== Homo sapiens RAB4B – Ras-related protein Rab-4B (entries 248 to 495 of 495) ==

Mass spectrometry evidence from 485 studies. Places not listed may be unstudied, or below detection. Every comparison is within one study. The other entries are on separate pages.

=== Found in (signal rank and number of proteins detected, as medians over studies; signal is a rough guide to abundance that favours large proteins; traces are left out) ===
* MOLT-4 cells | no. 3700 of 6100 (1 study)
* neurons | no. 3600 of 5800 (1 study)
* colon goblet cells | no. 3800 of 6800 (1 study)
* fibroblasts | no. 3900 of 7000 (4 studies, 2600 to 4900)
* A549 cells (Homo sapiens with Influenza A virus) | no. 4400 of 8800 (2 studies, 3200 to 5600)
* pancreas | no. 3500 of 5500 (2 studies, 2800 to 4200)
* HT-1080 cells | no. 3400 of 5000 (1 study)
* colon mucosa | no. 3300 of 4900 (1 study)
* cortical organoids | no. 3300 of 4900 (3 studies, 2300 to 3400)
* SK-MEL-28 cells | no. 5000 of 11000 (1 study)
* naive T cells | no. 3500 of 5400 (1 study)
* iPSC-derived endothelial cells | no. 3900 of 6700 (1 study)
* HFFF-TERT fibroblasts (Homo sapiens with Human betaherpesvirus 5) | no. 4000 of 7000 (2 studies, 3900 to 4100)
* OCI-Ly1 cells | no. 4300 of 7900 (1 study)
* HFFF-TERT fibroblasts (Homo sapiens with human cytomegalovirus) | no. 3600 of 5800 (1 study)
* TEX cells | no. 4000 of 6800 (1 study)
* glioma stem cells | no. 4400 of 8500 (2 studies, 4100 to 4700)
* double-positive cells | no. 3700 of 5800 (1 study)
* lung endothelial cells | no. 4500 of 8500 (1 study)
* breast | no. 3700 of 5900 (1 study)
* A549-hACE2 cells | no. 4000 of 6700 (1 study)
* MEG-01 cells | no. 4200 of 7300 (2 studies, 3800 to 4600)
* MM.1S cells | no. 3700 of 5600 (4 studies, 2800 to 4700)
* LPS141 cells | no. 4000 of 6600 (1 study)
* proximal tubular epithelial cells | no. 4000 of 6400 (1 study)
* ML-2 cells | no. 3800 of 5800 (1 study)
* A549-hACE2 cells (Homo sapiens with Severe acute respiratory syndrome coronavirus 2) | no. 4100 of 6700 (1 study)
* liver sinusoidal endothelial cells | no. 4200 of 6800 (1 study)
* placenta barrier model | no. 4200 of 7000 (1 study)
* bone marrow mesenchymal stem cells | no. 4200 of 7100 (1 study)
* SW480 cells | no. 4600 of 8200 (4 studies, 4100 to 5300)
* T-REx-293 cells | no. 4300 of 7100 (2 studies, 3600 to 4900)
* cultured adipocytes | no. 3900 of 6000 (1 study)
* iPSC-derived neural cells | no. 4600 of 8300 (1 study)
* osteosarcoma cells | no. 4300 of 7100 (1 study)
* kidney endothelial cells | no. 4700 of 8500 (1 study)
* SEM cells | no. 4600 of 8100 (1 study)
* brain endothelial cells | no. 4700 of 8500 (1 study)
* cerebral organoids | no. 4200 of 6800 (5 studies, 2500 to 4500)
* vertebra | no. 3900 of 5700 (1 study)
* heart left ventricle | no. 4200 of 6800 (2 studies, 3300 to 5200)
* mammary xenograft tumor (Homo sapiens with Mus musculus) | no. 4700 of 8100 (1 study)
* pericytes (Homo sapiens with Severe acute respiratory syndrome coronavirus 2) | no. 4200 of 6500 (1 study)
* MFM223 and MDA-MB-231 cells | no. 4300 of 6900 (1 study)
* ovarian tumor | no. 4400 of 7300 (3 studies, 4300 to 4600)
* pericytes (Homo sapiens with Human immunodeficiency virus 1 with Severe acute respiratory syndrome coronavirus 2) | no. 4200 of 6500 (1 study)
* retinal pigment epithelium | no. 4400 of 7100 (1 study)
* 22Rv1 cells | no. 4300 of 6700 (3 studies, 3300 to 4900)
* fibroblasts (Homo sapiens with Murine respirovirus) | no. 4600 of 7300 (1 study)
* dermal microvascular endothelial cells | no. 4300 of 6500 (1 study)
* KCNR cells | no. 5000 of 8700 (1 study)
* LS180 cells | no. 5600 of 11000 (1 study)
* Ewing sarcoma cells | no. 4600 of 7300 (1 study)
* kidney cortex | no. 4200 of 6200 (1 study)
* induced pluripotent stem cells | no. 4800 of 7900 (6 studies, 560 to 5800)
* A673 cells | no. 4400 of 6300 (1 study)
* urothelial cells (Homo sapiens with BK polyomavirus) | no. 4800 of 7500 (1 study)
* H460 cells | no. 4500 of 6500 (1 study)
* urothelial cells | no. 4800 of 7500 (1 study)
* articular chondrocytes | no. 4700 of 7200 (1 study)
* renal proximal tubular epithelial cells (Homo sapiens with BK polyomavirus) | no. 4800 of 7500 (1 study)
* AsPC-1 cells | no. 4500 of 6700 (1 study)
* transplanted colon organoids | no. 4500 of 6700 (1 study)
* lymphoma cell lines | no. 5300 of 9100 (1 study)
* giant cell tumor of bone cells | no. 4700 of 7000 (1 study)
* Caco-2 cells (Homo sapiens with Severe acute respiratory syndrome coronavirus 2) | no. 4800 of 7400 (1 study)
* Calu-3 cells | no. 4800 of 7400 (2 studies, 4400 to 5200)
* pancreatic tumor | no. 4900 of 7600 (1 study)
* KM12 cells | no. 4600 of 6700 (1 study)
* PC-3 cells | no. 5000 of 7900 (2 studies, 4400 to 5600)
* iPSC-derived midbrain progenitor cells | no. 4600 of 6700 (1 study)
* Calu-3 cells (Homo sapiens with Severe acute respiratory syndrome coronavirus 2) | no. 4900 of 7500 (2 studies, 4700 to 5100)
* A375 cells | no. 5100 of 8000 (2 studies, 4700 to 5400)
* H441 cells | no. 5000 of 7700 (2 studies, 4700 to 5300)
* RC-K8 cells | no. 5100 of 7800 (1 study)
* PANC-1 cells | no. 5100 of 7800 (3 studies, 3800 to 5800)
* renal proximal tubular epithelial cells | no. 5000 of 7500 (1 study)
* GAMG cells | no. 4900 of 7400 (1 study)
* U2OS cells | no. 5100 of 7600 (5 studies, 2300 to 5700)
* Merkel cell carcinoma xenograft tumor (Homo sapiens with Mus musculus) | no. 6000 of 11000 (1 study)
* embryoid bodies | no. 5000 of 7200 (1 study)
* BT-20 cells | no. 5300 of 8100 (1 study)
* hESC-derived organoids | no. 5000 of 7200 (1 study)
* SW620 cells | no. 5200 of 7900 (1 study)
* U937 cells | no. 5100 of 7300 (1 study)
* kidney tubular epithelial cells | no. 5700 of 9200 (1 study)
* A431 cells | no. 5300 of 7900 (1 study)
* cultured cancer cells | no. 5500 of 8300 (1 study)
* MAST109 cells | no. 5600 of 8700 (1 study)
* Flp-In 293 cells | no. 5300 of 7700 (1 study)
* Mast97 cells | no. 5700 of 8700 (1 study)
* prostate cancer cells | no. 6000 of 9600 (1 study)
* NCI-H929 cells | no. 5700 of 8500 (1 study)
* KYSE-270 cells | no. 5600 of 8300 (1 study)
* foreskin fibroblasts | no. 5800 of 8800 (1 study)
* JJN-3 cells | no. 5900 of 8400 (1 study)
* head and neck squamous cell carcinoma tumor | no. 6200 of 9200 (1 study)
* lentoid bodies | no. 6000 of 8700 (1 study)
* D283 Med cells | no. 6700 of 9600 (1 study)
* 1321N1 cells | no. 7300 of 11000 (1 study)

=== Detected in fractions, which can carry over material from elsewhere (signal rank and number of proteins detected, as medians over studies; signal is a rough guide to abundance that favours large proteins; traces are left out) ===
* P493-6 cells, membranes | no. 200 of 2700 (1 study)
* NCCIT cells, membranes | no. 240 of 3400 (1 study)
* THP-1 macrophages, lipid droplets | no. 180 of 1600 (1 study)
* MRC-5 cells, membranes | no. 140 of 870 (1 study)
* H69AR cells, membranes | no. 220 of 830 (1 study)
* HEK293T cells, REEP5-positive ER membrane vesicles | no. 480 of 3700 (1 study)
* brain, extracellular vesicles | no. 420 of 2400 (2 studies, 310 to 520)
* A549 cells, late endosomes (Homo sapiens with Influenza A virus) | no. 920 of 7200 (1 study)
* retinal pigment epithelium, mitochondria-enriched fraction | no. 830 of 4100 (1 study)
* NB-EBC1 cells, plasma membrane | no. 980 of 5000 (1 study)
* bronchial epithelial cells, mucus | no. 930 of 4000 (1 study)
* A549 cells, early endosomes (Homo sapiens with Influenza A virus) | no. 1300 of 7400 (1 study)
* nasal epithelial cells, mucus | no. 970 of 4000 (1 study)
* HEK293T cells, microsomes | no. 1500 of 6400 (1 study)
* spinal cord, synaptoneurosomes | no. 1400 of 5500 (1 study)
* fibroblasts, organelles | no. 1900 of 6700 (1 study)
* fibroblasts, organelles (Homo sapiens with Murine respirovirus) | no. 2000 of 6700 (1 study)

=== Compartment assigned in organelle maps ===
* endoplasmic reticulum (UniProt gives cell membrane and early endosome membrane) | THP-1 cells

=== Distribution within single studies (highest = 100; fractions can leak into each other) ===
* MDA-MB-468 cells 100, SUM185PE cells 90, MDA-MB-231 cells 83, MDA-MB-453 cells 48, down to HCC1599 cells 20
* SK-MEL-1 cells 100, SK-MEL-3 cells 66, SH-4 cells 56, RPMI-7951 cells 51, down to A375 cells 37
* COG-LL-355h cells 100, COG-LL-394h cells 97, TALL-104 cells 91, Kasumi-10 cells 79, down to 697 cells 26
* SU.86.86 cells 100, COR-L24 cells 47, TT cells 43, KYSE-270 cells 5
* PLC/PRF/5 cells 100, SNU-387 cells 76, SNU-182 cells 67, Hep3B cells 66, down to HuH-1 cells 17
* Jurkat cells 100, NCI-H2030 cells 79, K562 cells 65, MCF7 cells 64, down to NCI-H1975 cells 14
* Jurkat cells 100, GAMG cells 17, LNCaP cells 9, U2OS cells 9, down to A549 cells 2
* PLC/PRF/5 cells 100, SNU-387 cells 76, SNU-182 cells 67, Hep3B cells 66, down to PH5CM-LTb1 cells 7
* MOLM-16 cells 100, NOMO-1 cells 67, K562 cells 32
* fractions of HEK293T cells: REEP5-positive ER membrane vesicles 100, microsomes 28, whole 10
* fractions of HEK293T cells: SEC61b-positive ER membrane vesicles 100, microsomes 50, whole 28
* fractions of MDA-MB-231 cells: small extracellular vesicles 100, large extracellular vesicles 59, blebbisomes 57, motile vesicles 41

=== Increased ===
* human 1BR3-hTERT immortalized fibroblasts | 6 Gy irradiation (48 h) vs untreated, in PBRM1 knockout cells | 1.5x (n=2)
* human 22Rv1 prostate cancer cells vs human RWPE-1 benign prostate epithelial cells | 22Rv1 prostate cancer cells vs benign RWPE-1 cells, both in MEM | 1.8x (n=3)
* human A431 epidermoid carcinoma cells | gefitinib (48 h) vs untreated, both with BCL6 siRNA | 1.4x (n=3)
* extracellular vesicles isolated from human amniotic fluid | term vs second trimester gestation | 1.9x (n=6)
* human ASC/TERT1 adipose-derived mesenchymal stem cells carrying an empty vector | osteogenic induction for 14 days vs growth medium (day 0), mock control cells | 1.7x (n=3)
* primary normal human bronchial epithelial cells (NHBE) grown in culture | SARS-CoV-2 infection vs mock, both vehicle-treated | 1.7x (n=6)
* human cerebral organoids derived from stem cells | day 70 vs day 0 of differentiation | 1.8x (n=4)
* differentiated epithelial cells of human colon organoids grown in vitro vs stem cells of human colon organoids grown in vitro | differentiated cells vs stem cells | 1.9x (n=3)
* primary human coronary artery endothelial cells cultured for 7 days | 1% O2 vs 20% O2 for 7 days | 1.6x (n=5)
* 10-week cortical organoids differentiated from human induced pluripotent stem cells vs human induced pluripotent stem cells (UCLiOO017-A-1 line) | cortical organoids (IDMA medium) vs undifferentiated iPSCs | quantified only in IDMA organoid (n=3)
* 10-week cortical organoids differentiated from human induced pluripotent stem cells vs human induced pluripotent stem cells (UCLiOO017-A-1 line) | cortical organoids (BrainPhys medium) vs undifferentiated iPSCs | quantified only in BrainPhys organoid (n=3)
* human neural stem cells differentiated in culture for 14 days vs human neural stem cells in culture | 14 days of differentiation (PBS) vs undifferentiated | 1.9x (n=3)
* human neocortex-derived neuroepithelial stem cell cultures | 60 days of differentiation vs undifferentiated stem cells | 1.6x (n=3)
* human neocortex-derived neuroepithelial stem cell cultures | 90 days of differentiation vs undifferentiated stem cells | 1.6x (n=3)
* embryoid bodies differentiated from human hi12 iPSCs vs human hi12 induced pluripotent stem cells | embryoid bodies vs iPSCs | 1.7x (n=3)
* embryoid bodies differentiated from human HS980 embryonic stem cells vs human HS980 embryonic stem cells | embryoid body differentiation vs undifferentiated stem cells | 1.5x (n=3)
* human HEK293 cells | ATP5F1B knockout vs wild type | 1.8x (n=3)
* human HEK293T cells | chronic heat stress 39 °C for 1 day vs 37 °C, Hsp90α knockout | 1.6x (n=3)
* human HEK293T cells | chronic heat stress 39 °C for 4 days vs 37 °C, Hsp90α knockout | 1.7x (n=3)
* human HEK293T cells | chronic heat stress 39 °C for 4 days vs 37 °C, Hsp90β knockout | 1.6x (n=3)
* human HL-60 acute myeloid leukemia cells | venetoclax-azacitidine resistant subline vs parental | 2.6x (n=4)
* human HMC3 microglial cells | Torin2 (24 h) vs DMSO | 1.5x (n=3)
* human HT29 colorectal cancer cells | PHD2 and GSTP1 double knockout vs control | 2x (n=3)
* NP-40-soluble fraction of human IMR90 lung fibroblasts | replicative senescent vs proliferative, both ATP-supplemented | 1.5x (n=4)
* proliferative early-passage human IMR90 lung fibroblasts | Inflachromene (5 days) vs untreated | 2.9x (n=3)
* proliferative early-passage human IMR90 lung fibroblasts | serum starvation (0.01% FBS, 1 day) vs complete medium | 2.9x (n=3)
* induced hepatocytes differentiated from human iPSCs in culture vs human induced pluripotent stem cells | induced hepatocytes vs iPSCs, both control | 5.8x (n=5)
* H9 human embryonic stem cells differentiating into induced neurons by NGN2 induction | day 2 vs day 0 of neuronal differentiation | 1.4x (n=2)
* H9 human embryonic stem cells differentiating into induced neurons by NGN2 induction | day 4 vs day 0 of neuronal differentiation | 2x (n=2)
* H9 human embryonic stem cells differentiating into induced neurons by NGN2 induction | day 6 vs day 0 of neuronal differentiation | 2.2x (n=2)
* H9 human embryonic stem cells differentiating into induced neurons by NGN2 induction | day 8 vs day 0 of neuronal differentiation | 2.8x (n=2); this study has 2 more such comparisons
* human iPSC-derived cells carrying doxycycline-inducible NGN2, cultured feeder-free | day 7 of neuronal induction vs undifferentiated iPSCs | 5.3x (n=3)
* human iPSC-derived cells carrying doxycycline-inducible NGN2, cultured feeder-free | day 14 of neuronal induction vs undifferentiated iPSCs | 4.7x (n=3)
* human induced pluripotent stem cells differentiated into keratinocytes in culture | day 17 of differentiation vs day 0 | 1.6x (n=5)
* macrophages differentiated from human induced pluripotent stem cells | IFNγ plus LPS (48 h) vs untreated | 1.7x (n=3)
* macrophages differentiated from human induced pluripotent stem cells | IFNγ plus LPS vs IL-4 (48 h) | 1.8x (n=3)
* human KOLF2.1J iPSCs differentiated into neurons in culture | day 3 of neuronal differentiation vs undifferentiated iPSCs | 3.5x (n=5)
* human KOLF2.1J iPSCs differentiated into neurons in culture | day 7 of neuronal differentiation vs undifferentiated iPSCs | 5.5x (n=5)
* human KOLF2.1J iPSCs differentiated into neurons in culture | day 10 of neuronal differentiation vs undifferentiated iPSCs | 5.1x (n=5)
* human KOLF2.1J iPSCs differentiated into neurons in culture | day 14 of neuronal differentiation vs undifferentiated iPSCs | 5.4x (n=5); this study has 2 more such comparisons
* human NGN3-inducible iPSC-derived neurons (NGN3m line) differentiated in culture | day 5 vs day 3 of doxycycline-induced NGN3 differentiation | 2.9x (n=3)
* human Ff-I01 iPSCs differentiated into hepatocyte-like cells in 2D culture | day 4 of differentiation vs day 0 iPSCs | 1.4x (n=2)
* human Ff-I01 iPSCs differentiated into hepatocyte-like cells in 2D culture | day 7 of differentiation vs day 0 iPSCs | 1.4x (n=3)
* human Ff-I01 iPSCs differentiated into hepatocyte-like cells in 2D culture | day 9 of differentiation vs day 0 iPSCs | 1.4x (n=3)
* human Ff-I01 iPSCs differentiated into hepatocyte-like cells in 2D culture | day 11 of differentiation vs day 0 iPSCs | 1.5x (n=3); this study has 3 more such comparisons
* human jejunal enteroids derived from adult stem cells | basal-out suspension culture vs Matrigel culture, both in differentiation medium for 6 days | 1.7x (n=4)
* human Jurkat T cells | activation for 18 h vs unstimulated | 1.7x (n=3)
* human K562 cells stably transduced with a lentiviral vector | LIN28A overexpression vs empty vector | 1.3x (n=3)
* immortalized human KM155C25 skeletal muscle satellite cells | differentiation day 4 (96 h) vs proliferating myoblasts (day -1) | 1.3x (n=3)
* formalin-fixed paraffin-embedded liver tissue from patients with hepatocellular carcinoma | lymphocyte-rich hepatocellular carcinoma vs adjacent normal tissue | 1.6x (n=13)
* human LNCaP prostate cancer cells vs human RWPE-1 benign prostate epithelial cells | LNCaP prostate cancer cells vs benign RWPE-1 cells, both in MEM | 1.8x (n=3)
* human LNCaP cells grown in charcoal-stripped serum medium | 10 nM R1881 vs ethanol vehicle | 2.4x (n=3)
* human LNCaP cells | compound T (48 h) vs DMSO | 1.7x (n=3)
* human MCF10A cells | TGF-β1 (10 days) vs untreated | 1.4x (n=2)
* human MCF7 breast cancer cells | STARD7 shRNA knockdown vs control shRNA | 2.1x (n=3)
* human MCF7 breast cancer cells | long-term estrogen-deprived (LTED) vs parental, both serum-starved and unstimulated | 1.8x (n=3)
* human MCF7 breast cancer cells | long-term estrogen-deprived (LTED) cells in their own estrogen-free medium vs parental cells in normal medium | 2x (n=3)
* human MCF7 breast cancer cells | long-term estrogen deprivation vs parental regular medium | 2x (n=3)
* human MDA-MB-231 breast cancer cells | palbociclib (7 days) vs DMSO, in serum-containing medium | 1.9x (n=2)
* human MDA-MB-231 breast cancer cells | palbociclib (7 days) vs DMSO, serum-free medium for the last 24 h | 1.7x (n=3)
* human MiaPaCa-2 pancreatic cancer cells | WEHI-092 (10 µM, 24 h) vs DMSO | 1.7x (n=5)
* extracellular vesicles secreted by human MOLM-14 acute myeloid leukemia cells | 100 nM crenolanib vs DMSO control | 1.3x (n=3)
* human OMM2.5 uveal melanoma cells expressing Cas9 with a doxycycline-inducible CDS2 sgRNA | doxycycline-induced CDS2 knockout vs DMSO vehicle | 1.6x (n=3)
* human pancreatic ductal adenocarcinoma cells | sotorasib (5 days) vs DMSO | 1.6x (n=3)
* human pancreatic ductal adenocarcinoma cells | JWJ-01-306 (5 days) vs DMSO | 1.9x (n=3)
* human PC3 prostate cancer cells vs human RWPE-1 benign prostate epithelial cells | PC3 prostate cancer cells vs benign RWPE-1 cells, both in MEM | 2.1x (n=3)
* human PC3 cells | compound T (48 h) vs DMSO | 2.3x (n=3)
* human ReNcell neural stem cells differentiated into neurons | day 3 vs day 0 of neuronal induction, 2D culture | 2.2x (n=2)
* human ReNcell neural stem cells differentiated into neurons | day 8 vs day 0 of neuronal induction, 2D culture | 3.2x (n=2)
* human ReNcell neural stem cells differentiated into neurons | day 18 vs day 0 of neuronal induction, 2D culture | 2.7x (n=2)
* human ReNcell neural stem cells differentiated into neurons | day 3 vs day 0 of neuronal induction, 3D culture | 1.4x (n=2); this study has 2 more such comparisons
* human RPE1 cells arrested in G1 with palbociclib | palbociclib 6 days vs 2 days | 1.6x (n=3)
* human RPE1 cells arrested in G1 with palbociclib | palbociclib alone (enlarged) vs palbociclib plus Torin1 for 6 days | 1.3x (n=3)
* human SH-SY5Y neuroblastoma cells | FT671 vs DMSO, undifferentiated | 2.9x (n=3)
* human SH-SY5Y neuroblastoma cells | retinoic acid in 10% FBS for 6 days vs undifferentiated | 2x (n=3)
* human SH-SY5Y neuroblastoma cells | retinoic acid then retinoic acid plus TPA in 10% FBS for 6 days vs undifferentiated | 3.2x (n=3)
* human SH-SY5Y neuroblastoma cells | retinoic acid in 3% FBS for 6 days vs undifferentiated | 2x (n=3)
* human SH-SY5Y neuroblastoma cells | retinoic acid then retinoic acid plus TPA in 3% FBS for 6 days vs undifferentiated | 1.6x (n=3)
* human SH-SY5Y neuroblastoma cells | differentiation for 10 days vs undifferentiated, wild type | 2.4x (n=3)
* sonicate fluid from arthroplasty components removed at revision surgery from people | periprosthetic joint infection vs non-infectious arthroplasty failure | 3.7x (n=24)
* human SW1222 colorectal cancer cells | hypoxia vs normoxia, both at pH 7.4 | 1.9x (n=3)
* human SW1222 colorectal cancer cells | hypoxia vs normoxia, both at pH 6.4 | 2.3x (n=3)
* intact dorsal forebrain-enriched telencephalic organoids grown from human H9 embryonic stem cells | day 60 vs day 40 | 1.4x (n=3)
* PMA-differentiated human THP-1 macrophages vs human THP-1 cells | PMA-differentiated M0 macrophages vs undifferentiated THP-1 monocytes | 2.6x (n=3)
* human WI-38 fibroblast cells | aging vs control | 1.8x

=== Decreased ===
* primary B cells isolated from human peripheral blood and cultured | EBV infection (2 days) vs uninfected | 1.5x (n=3)
* primary B cells isolated from human peripheral blood and cultured | EBV infection (4 days) vs uninfected | 2.5x (n=3)
* primary B cells isolated from human peripheral blood and cultured | EBV infection (7 days) vs uninfected | 2.6x (n=3)
* primary B cells isolated from human peripheral blood and cultured | EBV infection (14 days) vs uninfected | 2.2x (n=3)
* primary B cells isolated from human peripheral blood and cultured | EBV infection (28 days) vs uninfected | 2.2x (n=3)
* human HEK293T cells | chronic heat stress 39 °C for 1 day vs 37 °C, wild type | 2x (n=3)
* human HT-1080 cells | NCGC-6782 (1 µM, 24 h) vs DMSO | 2.3x (n=4)
* human HT-29 colorectal adenocarcinoma cells | 50 µM mitragynine (24 h) vs DMSO vehicle | quantified only in vehicle control (n=5)
* human induced pluripotent stem cells differentiated into keratinocytes in culture | passage 0 vs day 17 of differentiation | 1.8x (n=5)
* human K029A melanoma cells | chronic BRAF-inhibitor resistant vs parental, both DMSO-treated | 1.9x (n=3)
* human K562 chronic myeloid leukemia cells and their imatinib-resistant derivative ImR | imatinib-resistant ImR vs parental K562, both drug-free | 1.5x (n=4)

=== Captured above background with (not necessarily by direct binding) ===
* anti-FLAG pull-downs from human HEK293 cells | FLAG-ACAD11 pull-down vs empty vector control pull-down | 7.2x (n=5)
* anti-galectin-9 immunoprecipitates from human monocyte-derived dendritic cells vs anti-IgG isotype control immunoprecipitates from human monocyte-derived dendritic cells | galectin-9 IP vs isotype IgG IP | quantified only in Gal9 IP (n=3)

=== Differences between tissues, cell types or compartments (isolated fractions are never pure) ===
* Homo sapiens A549 cells | late vs early endosomes, infected without amphotericin B | 1.6x higher (n=3)
* Homo sapiens | primary adipocytes vs stromal vascular fraction | 1.7x higher (n=7)
* extracellular vesicles isolated by density gradient from postmortem brain tissue of individuals with Alzheimer's disease | density fraction 4 (endo-lysosomal-enriched EVs) vs fraction 1 (plasma membrane-enriched EVs) | 1.5x lower (n=8)
* extracellular vesicles isolated by density gradient from postmortem brain tissue of individuals with Alzheimer's disease | density fraction 8 vs fraction 1 | 2.3x lower (n=5)
* archival FFPE triple-negative breast cancer tissue, laser-microdissected cellular neighborhoods | immune-enriched vs tumor-enriched cellular neighborhood | 1.8x higher (n=4)
* Homo sapiens CD4+ T cells | membrane/organelle fraction vs cytosol, resting cells | 2.5x higher (n=3)
* Homo sapiens | CD8+ T cells vs B cells | 2.2x lower (n=4)
* microdissected layers of human developing neocortex | cortical plate vs ventricular zone | 2.6x higher (n=4, technical repeats)
* laser-microdissected epithelial cells from human fallopian tube lesions and high-grade serous carcinoma | FOXJ1-positive vs FOXJ1-negative epithelium | 1.7x higher (n=25)
* human HEK293T cells expressing cleavable epitope-tagged REEP5 | microsomes vs cell lysate | 2.5x higher (n=3)
* human HEK293T cells expressing cleavable epitope-tagged SEC61b | microsomes vs cell lysate | 1.6x higher (n=3)
* Homo sapiens iPSC-derived cortical neurons | neurites vs somata, wild-type ZNF804A | 2.6x higher (n=5)
* extracellular vesicles from conditioned medium of human Jurkat cells | 100,000 g pellet vs 10,000 g pellet | 2.2x higher (n=3)
* Homo sapiens | low-density vs normal-density neutrophils, both from G-CSF-treated donors | 4.5x lower (n=6)
* extracellular vesicles from human MDA-MB-231 breast cancer cells | MoVes vs small EVs | 2.4x lower (n=3)
* human neural stem cells | nucleus vs cytosol | 1.6x lower (n=4)
* Homo sapiens | hSYN1::dTomato+ neurons vs SOX2::EGFP+ progenitors at day 90 | 1.6x higher (n=3)
* Homo sapiens | islets vs exocrine tissue, non-pregnant | 2x higher (n=6)

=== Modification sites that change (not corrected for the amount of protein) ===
* S193 phosphorylation (P61018): human BL-2 Burkitt lymphoma cells | 30 min anti-IgM stimulation vs unstimulated, both with DMSO solvent | 1.5x higher (n=2)
* S193 phosphorylation (P61018): human cardiac myocytes (HCM) in culture | 10% serum (10 min) vs untreated | 1.6x lower (n=4)